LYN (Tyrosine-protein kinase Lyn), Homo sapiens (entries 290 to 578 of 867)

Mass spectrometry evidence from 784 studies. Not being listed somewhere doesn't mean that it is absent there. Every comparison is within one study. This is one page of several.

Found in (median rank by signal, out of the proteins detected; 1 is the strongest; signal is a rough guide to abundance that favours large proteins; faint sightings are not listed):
- NCI-H1975 cells | no. 2500 of 5500 (2 studies, 1500 to 3500)
- induced pluripotent stem cells | no. 3000 of 7700 (12 studies, middle half 2500 to 3200)
- MDA-MB-231 cells | no. 2600 of 6000 (14 studies, middle half 1500 to 3500)
- OCI cells | no. 1800 of 2900 (1 study)
- fibroblasts (Homo sapiens with Murine respirovirus) | no. 2900 of 7300 (1 study)
- endothelial colony forming cells | no. 3100 of 8300 (1 study)
- cerebral organoids | no. 2900 of 6900 (2 studies, 2100 to 3600)
- carotid atherosclerotic plaque | no. 2300 of 4400 (1 study)
- PEO1 cells | no. 2700 of 6300 (1 study)
- pancreatic tumor epithelium | no. 1900 of 3200 (1 study)
- lung microvascular endothelial cells | no. 2300 of 4600 (1 study)
- MUTZ-3 cells | no. 2200 of 4200 (1 study)
- intestinal organoid monolayers (Homo sapiens with microbial community) | no. 2800 of 6300 (1 study)
- skull bone marrow | no. 2300 of 4300 (1 study)
- HT-1080 cells | no. 2800 of 6200 (2 studies, 2500 to 3000)
- TT cells | no. 3200 of 8100 (1 study)
- 293T cells | no. 3100 of 7600 (1 study)
- 293T cells (Homo sapiens with Severe acute respiratory syndrome coronavirus 2) | no. 3100 of 7600 (1 study)
- Caco-2 cells | no. 3000 of 7100 (2 studies, 2800 to 3200)
- SW480 cells | no. 3100 of 7400 (6 studies, 1600 to 5500)
- OMM2.3 cells | no. 2100 of 3300 (1 study)
- H1299 cells | no. 3100 of 7500 (2 studies, 2600 to 3600)
- HEK293T cells | no. 2900 of 6400 (26 studies, middle half 1700 to 3700)
- cultured cancer cells | no. 3300 of 8300 (1 study)
- primary hepatocytes | no. 2700 of 5400 (2 studies, 2300 to 3000)
- A549 cells | no. 3100 of 7200 (19 studies, middle half 2200 to 3300)
- foreskin fibroblasts | no. 3100 of 7200 (1 study)
- kidney tubules | no. 2600 of 5000 (1 study)
- LM2 cells | no. 3200 of 7400 (1 study)
- hematopoietic stem cells | no. 2200 of 3500 (1 study)
- HFFF-TERT fibroblasts (Homo sapiens with Vaccinia virus) | no. 3100 of 6900 (2 studies, 2800 to 3400)
- fibroblasts | no. 3100 of 7000 (2 studies, 2900 to 3400)
- pericytes (Homo sapiens with Severe acute respiratory syndrome coronavirus 2) | no. 3000 of 6500 (1 study)
- bone marrow plasma cells | no. 2600 of 4900 (2 studies, 1700 to 3600)
- 1BR3-hTERT cells | no. 3200 of 7400 (1 study)
- HUVEC | no. 3200 of 7500 (4 studies, 1800 to 4900)
- pericytes (Homo sapiens with Human immunodeficiency virus 1 with Severe acute respiratory syndrome coronavirus 2) | no. 3000 of 6500 (1 study)
- olfactory bulb | no. 2200 of 3300 (1 study)
- LNCaP AI cells | no. 3100 of 6700 (1 study)
- colorectal adenoma | no. 2700 of 5200 (2 studies, 2600 to 2800)
- cancer cell lines | no. 3100 of 6600 (1 study)
- SNU-387 cells | no. 3000 of 6300 (2 studies, 1200 to 4800)
- prostate cancer organoids | no. 3200 of 7100 (1 study)
- U251 cells | no. 2700 of 5200 (3 studies, 2500 to 3600)
- iPSC-derived neurons | no. 3000 of 6300 (2 studies, 3000 to 3100)
- Huh7 cells (Homo sapiens with Severe acute respiratory syndrome coronavirus 2) | no. 3300 of 7600 (1 study)
- HFFF-TERT fibroblasts (Homo sapiens with Human betaherpesvirus 5) | no. 3200 of 7000 (2 studies, 1500 to 4900)
- HFFF2 cells | no. 3100 of 6700 (1 study)
- Huh7 xenograft tumor (Homo sapiens with Mus musculus) | no. 2500 of 4400 (1 study)
- SUM159PT cells | no. 2900 of 5600 (5 studies, 1600 to 4100)
- breast | no. 2900 of 5900 (3 studies, 93 to 3400)
- HFF-1 cells (Homo sapiens with Human betaherpesvirus 5) | no. 2700 of 5100 (1 study)
- frontal cortex | no. 2500 of 4100 (3 studies, 1600 to 3700)
- HaCaT cells | no. 3500 of 8400 (3 studies, 3500 to 4800)
- Huh7 cells | no. 3300 of 7400 (9 studies, middle half 2600 to 4200)
- iPSC-derived cardiomyocyte differentiation culture | no. 2600 of 4400 (1 study)
- NBL-S cells | no. 2400 of 3900 (1 study)
- breast tumor | no. 2700 of 4900 (3 studies, 520 to 2800)
- iPSC-derived endothelial cells | no. 3200 of 6700 (1 study)
- IGROV1 cells | no. 2800 of 5200 (1 study)
- Calu-3 cells | no. 3400 of 7400 (1 study)
- HFFF-TERT fibroblasts | no. 3300 of 6900 (2 studies, 3200 to 3400)
- brain microvascular endothelial cells | no. 3200 of 6500 (2 studies, 2600 to 3900)
- Hs 578T cells | no. 3100 of 5800 (1 study)
- rectal cancer | no. 2500 of 4000 (1 study)
- mesangial cells | no. 3300 of 6800 (1 study)
- SK-N-SH cells (Homo sapiens with Severe acute respiratory syndrome coronavirus 2) | no. 2700 of 4600 (1 study)
- SD-1 cells | no. 3000 of 5700 (1 study)
- U2OS cells | no. 3500 of 7300 (6 studies, 1100 to 5200)
- liver spheroids | no. 3100 of 5900 (1 study)
- RCC4 cells | no. 3200 of 6300 (1 study)
- skin organoid epidermis | no. 3400 of 7100 (1 study)
- T-REx-293 cells | no. 3400 of 7100 (2 studies, 2500 to 4300)
- endometrium | no. 2600 of 4000 (1 study)
- CA1 region of hippocampus | no. 3000 of 5300 (1 study)
- KCNR cells | no. 3800 of 8700 (1 study)
- cancer-associated fibroblasts | no. 3400 of 6700 (2 studies, 2800 to 3900)
- HEK293 Flp-In cells | no. 3800 of 8400 (1 study)
- OKF6/TERT1 cells | no. 2700 of 4100 (1 study)
- exocrine pancreas | no. 3400 of 6700 (1 study)
- NT2-D1 cells | no. 2900 of 4800 (1 study)
- ovarian clear cell carcinoma cells | no. 3300 of 6100 (1 study)
- SK-BR-3 cells | no. 3100 of 5600 (1 study)
- K029A cells | no. 3500 of 6600 (1 study)
- MDA-MB-468 cells | no. 3500 of 6700 (3 studies, 3200 to 4500)
- choroid plexus organoids | no. 3400 of 6300 (1 study)
- HPAC cells | no. 3400 of 6100 (1 study)
- Flp-In T-REx 293 cells | no. 3900 of 8300 (1 study)
- HFF-1 cells | no. 3700 of 7200 (2 studies, 3200 to 4100)
- OV81.2 cells | no. 3700 of 7200 (1 study)
- SNU-423 cells | no. 3500 of 6600 (1 study)
- MAST109 cells | no. 4100 of 8700 (1 study)
- EGI-1 cells | no. 3300 of 5800 (1 study)
- Hep3B2.1-7 cells | no. 3500 of 6600 (1 study)
- A375 cells | no. 3500 of 6400 (4 studies, 1900 to 4000)
- BT-474 cells | no. 3300 of 5600 (1 study)
- AMO-1 cells | no. 3200 of 5300 (1 study)
- bronchial epithelial cells (Homo sapiens with Severe acute respiratory syndrome coronavirus 2) | no. 3200 of 5400 (1 study)
- OE33 cells | no. 3300 of 5500 (1 study)
- SKOV3-IP1 cells | no. 3500 of 6300 (1 study)
- brain | no. 3100 of 5100 (2 studies, 2100 to 4200)
- HMC3 cells | no. 4000 of 8100 (2 studies, 3100 to 4800)
- GAMG cells | no. 3700 of 7000 (2 studies, 2600 to 4800)
- A549-ACE2 cells (Homo sapiens with Severe acute respiratory syndrome coronavirus 2) | no. 3300 of 5500 (2 studies, 3100 to 3500)
- sperm | no. 3700 of 6800 (2 studies, 2800 to 4500)
- ovarian carcinoma | no. 3000 of 4400 (1 study)
- D283 Med cells | no. 4400 of 9600 (1 study)
- SK-OV-3 cells | no. 3100 of 4900 (2 studies, 3100 to 3200)
- iPSC-derived cardiac cells | no. 3700 of 6800 (1 study)
- T47D cells | no. 3400 of 5600 (1 study)
- Calu-3 cells (Homo sapiens with Severe acute respiratory syndrome coronavirus 2) | no. 3900 of 7400 (2 studies, 3500 to 4300)
- Huh7 cells (Homo sapiens with SARS coronavirus) | no. 3600 of 6500 (1 study)
- Huh7 cells (Homo sapiens with MERS coronavirus) | no. 3700 of 6900 (1 study)
- prostate cancer cells | no. 4500 of 9600 (1 study)
- cholangiocytes | no. 3900 of 7500 (1 study)
- NCI-H292 cells | no. 3500 of 6000 (1 study)
- temporal cortex | no. 3000 of 4300 (1 study)
- CD4+CCR6- T cells | no. 3200 of 5000 (1 study)
- naive pluripotent stem cells | no. 3000 of 4300 (1 study)
- H9 embryonic stem cells | no. 3100 of 4600 (1 study)
- Caco-2 cells (Homo sapiens with Severe acute respiratory syndrome coronavirus 2) | no. 3300 of 5200 (3 studies, 3000 to 3400)
- T24 cells | no. 4100 of 7700 (2 studies, 3100 to 5100)
- A549-ACE2 cells | no. 3600 of 6000 (2 studies, 3400 to 3800)
- bronchial epithelial cells (Homo sapiens with Severe acute respiratory syndrome-related coronavirus) | no. 3400 of 5400 (1 study)
- cardiac organoids | no. 3400 of 5100 (2 studies, 2500 to 4200)
- hippocampus | no. 3200 of 4700 (2 studies, 2900 to 3600)
- HepG2 cells | no. 4000 of 7300 (13 studies, middle half 3300 to 4900)
- cerebral cortex | no. 3600 of 5600 (3 studies, 3200 to 3700)
- CaOV3 cells | no. 3400 of 5000 (1 study)
- kidney tubular epithelial cells | no. 4600 of 9200 (1 study)
- OVCAR-3 cells | no. 4400 of 8700 (2 studies, 3900 to 4900)
- A549-hACE2 cells | no. 3900 of 6700 (1 study)
- HFFF-TERT fibroblasts (Homo sapiens with human cytomegalovirus) | no. 3700 of 5800 (1 study)
- MCF7 cells | no. 3700 of 5900 (4 studies, 2400 to 5200)
- Ewing sarcoma xenograft tumors (Homo sapiens with Mus musculus) | no. 3600 of 5600 (1 study)
- stem cell-derived cerebral organoids | no. 3600 of 5600 (1 study)
- LNCaP cells | no. 4000 of 6700 (3 studies, 3300 to 4600)
- hepatic stellate cells | no. 4000 of 6400 (1 study)
- A549-hACE2 cells (Homo sapiens with Severe acute respiratory syndrome coronavirus 2) | no. 4000 of 6700 (1 study)
- HaCaT cells (Homo sapiens with Human alphaherpesvirus 1) | no. 3800 of 5800 (1 study)
- bronchial epithelial cells | no. 3700 of 5500 (1 study)
- astrocytes (Homo sapiens with Human immunodeficiency virus 1 with Severe acute respiratory syndrome coronavirus 2) | no. 3700 of 5600 (1 study)
- astrocytes (Homo sapiens with Severe acute respiratory syndrome coronavirus 2) | no. 3700 of 5600 (1 study)
- induced hepatocytes | no. 3900 of 5900 (1 study)
- lentoid bodies | no. 4800 of 8700 (1 study)
- 22Rv1 cells | no. 4400 of 7300 (1 study)
- Flp-In 293 cells | no. 4500 of 7700 (1 study)
- low-grade serous ovarian carcinoma cell lines | no. 3800 of 5500 (1 study)
- BT-20 cells | no. 4700 of 8100 (1 study)
- TIG-3 cells | no. 4300 of 6700 (1 study)
- A549-ACE2 cells (Homo sapiens with Severe acute respiratory syndrome-related coronavirus) | no. 4000 of 5700 (1 study)
- myocardium | no. 4100 of 6000 (1 study)
- iPSC-derived retinal pigment epithelium | no. 4600 of 7600 (1 study)
- WM239A cells | no. 4500 of 7200 (1 study)
- organotypic epidermis | no. 4400 of 6700 (1 study)
- Ishikawa cells | no. 4400 of 6800 (1 study)
- giant cell tumor of bone cells | no. 4500 of 7000 (1 study)
- valve interstitial cells | no. 4800 of 7600 (1 study)
- pancreatic neuroendocrine neoplasm | no. 4600 of 7000 (1 study)
- PSN1 cells | no. 5200 of 8900 (1 study)
- lymphoma cell lines | no. 5300 of 9100 (1 study)
- AsPC-1 cells | no. 4600 of 6700 (1 study)
- mesenchymal stem cells | no. 4900 of 7500 (1 study)
- SK-MEL-147 cells | no. 5100 of 8000 (1 study)
- CD4+ T cells | no. 5100 of 7700 (1 study)
- Mast97 cells | no. 5400 of 8700 (1 study)
- SW1990 cells | no. 4900 of 7000 (1 study)
- PANC-1 cells | no. 5200 of 7800 (3 studies, 3400 to 5200)
- induced neurons | no. 5200 of 7600 (1 study)
- medulloblastoma | no. 5600 of 8200 (1 study)
- PC-3 cells | no. 5800 of 9000 (1 study)
- medulloblastoma tumor | no. 5600 of 8300 (1 study)
- SK-MEL-2 cells | no. 5600 of 8000 (1 study)
- 1321N1 cells | no. 6500 of 11000 (1 study)
- SK-MEL-28 cells | no. 6600 of 11000 (1 study)
- Merkel cell carcinoma xenograft tumor (Homo sapiens with Mus musculus) | no. 6900 of 11000 (1 study)

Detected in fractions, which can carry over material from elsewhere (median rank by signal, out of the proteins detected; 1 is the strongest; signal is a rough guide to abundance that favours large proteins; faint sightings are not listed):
- SK-N-BE(2)-C cells, plasma membrane | no. 40 of 4900 (1 study)
- KG-1a cells, SMA-resistant membranes | no. 42 of 2700 (1 study)
- MOLM-14 cells, extracellular vesicles | no. 58 of 2800 (1 study)
- Kelly cells, plasma membrane | no. 71 of 3400 (1 study)
- NB-EBC1 cells, plasma membrane | no. 120 of 5000 (1 study)
- NGP cells, plasma membrane | no. 170 of 5500 (1 study)
- B cells, cell surface | no. 49 of 380 (1 study)
- HL-60 cells, SMA-resistant membranes | no. 94 of 1400 (1 study)
- A549 cells, early endosomes (Homo sapiens with Influenza A virus) | no. 240 of 7400 (1 study)
- neuroblastoma xenograft, plasma membrane | no. 200 of 4300 (1 study)
- IMR-5 cells, plasma membrane | no. 210 of 4500 (1 study)
- K562 cells, SMA-resistant membranes | no. 87 of 710 (1 study)
- NBL-S cells, plasma membrane | no. 240 of 4800 (1 study)
- B cells, cell surface (Homo sapiens with Human gammaherpesvirus 4) | no. 73 of 410 (1 study)
- A549 cells, late endosomes (Homo sapiens with Influenza A virus) | no. 310 of 7200 (1 study)
- nasal epithelial cells, mucus | no. 260 of 4000 (1 study)
- saliva, extracellular vesicles | no. 140 of 1100 (1 study)
- SH-SY5Y cells, plasma membrane | no. 290 of 4600 (1 study)
- MT-2 cells, extracellular vesicles (Homo sapiens with human T-lymphotropic virus 1) | no. 100 of 570 (1 study)
- bronchial epithelial cells, mucus | no. 280 of 4000 (1 study)
- plasma cells, cell surface | no. 260 of 3500 (1 study)
- natural killer cells, extracellular vesicles | no. 120 of 700 (1 study)
- glioblastoma cells, mitochondria-associated membranes | no. 400 of 7500 (1 study)
- K562 cells, lysosomal insoluble fraction | no. 280 of 3600 (1 study)
- platelets, extracellular vesicles | no. 140 of 810 (1 study)
- DOK cells, migrasomes | no. 240 of 2300 (1 study)
- LAPC-4 cells, extracellular vesicles | no. 420 of 5600 (1 study)
- monocytes, cell surface | no. 130 of 500 (1 study)
- metastatic melanoma tissue, extracellular vesicles | no. 470 of 6000 (1 study)
- regulatory T cells, extracellular vesicles | no. 180 of 840 (1 study)
- NALM-6 cells, SMA-resistant membranes | no. 150 of 580 (1 study)
- urine, extracellular vesicles | no. 240 of 1500 (3 studies, 140 to 480)
- K562 cells, mitochondria insoluble fraction | no. 330 of 2700 (1 study)
- CD4+ T cells, extracellular vesicles | no. 200 of 1000 (1 study)
- K562 cells, extracellular vesicles | no. 270 of 1700 (2 studies, 210 to 330)
- NLF cells, plasma membrane | no. 440 of 4300 (1 study)
- PANC-1 cells, extracellular vesicles | no. 340 of 2500 (1 study)
- blood plasma, extracellular vesicles | no. 320 of 2000 (4 studies, 210 to 420)
- MCF10A cells, extracellular vesicles | no. 340 of 2100 (1 study)
- trophectoderm stem cells, extracellular vesicles | no. 360 of 2300 (1 study)
- MOLM-13 cells, mitochondria | no. 360 of 2100 (1 study)
- BLaER1 cells, chromatin | no. 560 of 4800 (1 study)
- K562 cells, lysosomes | no. 500 of 3700 (1 study)
- primary NK cells, extracellular vesicles | no. 360 of 1700 (1 study)
- HEK293T cells, extracellular vesicles | no. 420 of 2100 (3 studies, 120 to 440)
- ascites, extracellular vesicles | no. 510 of 2900 (1 study)
- SK-N-AS cells, plasma membrane | no. 630 of 4400 (1 study)
- HCT116 cells, membranes | no. 540 of 3100 (2 studies, 520 to 570)
- amniotic fluid, extracellular vesicles | no. 660 of 4100 (2 studies, 340 to 990)
- N/TERT keratinocytes, cell surface | no. 560 of 2800 (1 study)
- HL-60 cells, nucleus | no. 380 of 1300 (1 study)
- PLB-985 cells, extracellular vesicles (Homo sapiens with Aspergillus fumigatus) | no. 420 of 1500 (1 study)
- PLB-985 cells, extracellular vesicles | no. 420 of 1500 (1 study)
- Ewing sarcoma xenograft tumors, plasma membrane (Homo sapiens with Mus musculus) | no. 470 of 1800 (1 study)
- PNT2 cells, membranes | no. 600 of 3000 (1 study)
- BEL-1 cells, cell surface | no. 530 of 2300 (1 study)
- RL95-2 cells, extracellular vesicles | no. 420 of 1400 (1 study)
- platelets, secretome | no. 500 of 1900 (1 study)
- HEK293T cells, lysosomes | no. 600 of 2600 (1 study)
- SH-SY5Y cells, mitochondria | no. 650 of 3000 (1 study)
- SEM cells, cell surface | no. 590 of 2400 (1 study)
- HEK293T cells, microsomes | no. 980 of 6400 (1 study)
- TOM-1 cells, cell surface | no. 600 of 2300 (1 study)
- SHEP21N cells, membranes | no. 730 of 3200 (1 study)
- K562 cells, mitochondria | no. 730 of 3100 (1 study)
- appendix, lysosome-enriched fraction | no. 610 of 2100 (1 study)
- P493-6 cells, membranes | no. 690 of 2700 (1 study)
- KOPN-8 cells, cell surface | no. 620 of 2100 (1 study)
- retinal pigment epithelium, mitochondria-enriched fraction | no. 870 of 4100 (1 study)
- HEK293F cells, nucleus | no. 980 of 5100 (1 study)
- lung adenocarcinoma cell lines, membranes | no. 640 of 2200 (1 study)
- Expi293F cells, extracellular vesicles | no. 750 of 2900 (1 study)
- HEK293 cells, chromatin | no. 990 of 4500 (1 study)
- BV-173 cells, cell surface | no. 750 of 2500 (1 study)
- fibroblasts, organelles (Homo sapiens with Murine respirovirus) | no. 1200 of 6700 (1 study)
- ARPE-19 cells, early endosomes | no. 770 of 2600 (1 study)
- fibroblasts, organelles | no. 1300 of 6700 (1 study)
- foreskin fibroblasts, nucleus | no. 1100 of 4500 (1 study)
- HEK293F cells, cytoplasm | no. 1300 of 5700 (1 study)
- Huh7 cells, nucleus | no. 1200 of 4200 (1 study)
- HEK293 cells, mitochondria | no. 1400 of 5600 (4 studies, 740 to 2000)

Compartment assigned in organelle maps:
- plasma membrane | U2OS cells, Flp-In 293 cells, MRC-5 cells, fibroblasts, NCI-H322 cells, HEK293 cells, SGBS adipocytes, CFBE41o- cells, A549 cells

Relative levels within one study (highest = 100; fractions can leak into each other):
- upper aerodigestive tract cancer cell lines 100, haematopoietic and lymphoid cancer cell lines 95, biliary tract cancer cell lines 66, kidney cancer cell lines 64, down to soft tissue cancer cell lines 12
- HBMEC/ciB cells plasma membrane 100, hCMEC/D3 cells plasma membrane 62, HBMEC/ciB cells crude membranes 57, hCMEC/D3 cells crude membranes 32
- HCC70 cells 100, HCC1937 cells 49, HCC1954 cells 43, HCC1569 cells 38, down to SK-BR-3 cells 15
- SUM149PT cells 100, BT-20 cells 87, CAL-51 cells 72, HCC1143 cells 64, down to HCC1419 cells 34
- HCC2157 cells 100, HCC1599 cells 81, HCC1937 cells 59, BT-549 cells 52, down to MDA-MB-453 cells 24
- Kupffer cells 100, liver sinusoidal endothelial cells 6, hepatic stellate cells 3, hepatocytes 1
- induced pluripotent stem cells 100, embryoid bodies 62, foreskin fibroblasts 55
- RKO cells 100, induced pluripotent stem cells 51, HT-29 cells 16
- embryoid bodies 100, embryonic stem cells 70, foreskin fibroblasts 51
- BEL-1 cells cell surface 100, SEM cells cell surface 92, KOPN-8 cells cell surface 77, TOM-1 cells cell surface 66, down to REH cells cell surface 12
- KG-1 cells 100, MOLM-13 cells 55, KG-1a cells 53, OCI-AML5 cells 47, down to SD-1 cells 7
- MN-60 cells 100, Kasumi-10 cells 96, 380 cells 83, KOPN-8 cells 78, down to Jurkat cells 9
- SU.86.86 cells 100, KYSE-270 cells 94, COR-L24 cells 38, TT cells 27
- PNT2 cells membranes 100, Caco-2 cells membranes 24
- CAL-33 cells 100, SK-N-AS cells 42, HEK293T cells 33, Jurkat cells 16
- stromal vascular fraction 100, white adipose tissue 74, adipocytes 28
- HCT116 cells 100, HEK293T cells 54, RPE1 cells 42, U2OS cells 38
- PLC/PRF/5 cells 100, HuH-1 cells 85, HuH-6 cells 51, Hep3B cells 50, down to SNU-182 cells 31
- K562 cells 100, A431 cells 85, LPS141 cells 72, NCI-H1975 cells 61, down to NCI-H2030 cells 8
- U266 cells extracellular vesicles 100, MM.1S cells extracellular vesicles 26, H929 cells extracellular vesicles 3
- Panc 10.05 cells 100, HPAC cells 55, MIA PaCa-2 cells 46, PANC-1 cells 26, down to SW1990 cells 19
- GAMG cells 100, HEK293 cells 83, K562 cells 59, A549 cells 44, down to Jurkat cells 2
- PLC/PRF/5 cells 100, HuH-1 cells 86, PH5CM-LTb1 cells 61, PH5CH-LTm cells 61, down to SNU-182 cells 31
- NCI-H1975 cells culture medium 100, NCI-H1437 cells culture medium 44, NCI-H23 cells culture medium 20
- GIN8 cells membranes 100
- fractions of DiFi cells: extracellular vesicles 100, heavy extracellular vesicles 5
- MOLM-16 cells 100, NOMO-1 cells 97, K562 cells 49
- fractions of HEK293T cells: microsomes 100, whole 84, REEP5-positive ER membrane vesicles 50
- fractions of HEK293T cells: whole 100, microsomes 79, SEC61b-positive ER membrane vesicles 26
- fractions of MDA-MB-231 cells: small extracellular vesicles 100, motile vesicles 61, blebbisomes 50, large extracellular vesicles 38

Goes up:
- 22Rv1 prostate cancer cells vs benign RWPE-1 cells, both in MEM — human 22Rv1 prostate cancer cells vs human RWPE-1 benign prostate epithelial cells — 1.5× (n=3)